Felis catus Angiotensin-converting enzyme (ACE)

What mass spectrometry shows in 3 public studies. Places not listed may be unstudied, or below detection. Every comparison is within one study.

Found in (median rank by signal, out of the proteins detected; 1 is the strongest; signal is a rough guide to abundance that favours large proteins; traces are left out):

• connective tissue: rank 390 of 1800 (1 study)
• renal cortex: rank 880 of 2600 (1 study)
• blood serum: rank 1000 of 1600 (1 study)
• renal medulla: rank 1400 of 2400 (1 study)